## At5g46070 (Guanylate-binding family protein) in Arabidopsis thaliana

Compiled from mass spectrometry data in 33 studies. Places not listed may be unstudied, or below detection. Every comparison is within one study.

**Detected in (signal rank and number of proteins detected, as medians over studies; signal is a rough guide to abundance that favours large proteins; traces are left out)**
root; #1100 of 7100 (4 studies, 890 to 2100)
cell suspension culture; #1100 of 4800 (1 study)
dry seed; #820 of 2800 (1 study)
embryo; #770 of 1900 (1 study)
cultured cells; #1100 of 3500 (3 studies, 820 to 1500)
shoot; #2000 of 6000 (3 studies, 2000 to 2600)
leaf; #1600 of 3100 (4 studies, 1000 to 2000)
seedling; #2000 of 4300 (9 studies, middle half 1800 to 2100)
leaf epidermis; #2300 of 3700 (1 study)
whole plant; #2500 of 4500 (4 studies, 910 to 3400)
leaf epidermis (Arabidopsis thaliana with Fusarium graminearum); #2400 of 3600 (1 study)

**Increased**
whole seedlings of Arabidopsis thaliana Col-0 grown 3 days in the dark | 24 h white light vs 0 h (etiolated) | 2.7x (n=3)

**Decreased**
Arabidopsis thaliana Col-0 plants | nitrogen starvation vs control with nitrogen | 1.9x (n=4)
Arabidopsis thaliana plants | nitrogen starvation vs control with nitrogen, in atg7 knockout | 4x (n=4)
Arabidopsis thaliana plants | nitrogen starvation vs control with nitrogen, in atg8 nine-gene mutant | 3.9x (n=4)

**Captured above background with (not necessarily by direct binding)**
streptavidin pull-downs from 5-day-old Arabidopsis thaliana seedlings | nuclear TurboID-YFP-NLS vs wild type, both with 50 µM biotin for 3 h | 5x (n=3)
streptavidin pull-downs from biotin-treated 7-day-old Arabidopsis thaliana seedlings | GBPL3-TurboID-3HA pull-down vs wild-type control pull-down | 230x (n=2)
AtGRP7 RNA-bait pull-downs from nuclear protein extract of Arabidopsis thaliana seedlings vs empty-bead pull-downs from nuclear protein extract of Arabidopsis thaliana seedlings | AtGRP7 RNA bait pull-down vs empty beads | 3.7x (n=4)
streptavidin pull-downs of biotinylated proteins from 4-day-old Arabidopsis thaliana seedlings | PNET1-TurboID pull-down vs wild type | 25x (n=2)
streptavidin pull-downs from one-week-old Arabidopsis thaliana seedlings | CRWN1-TurboID pull-down vs wild-type control | quantified only in CRWN1 bait (n=3)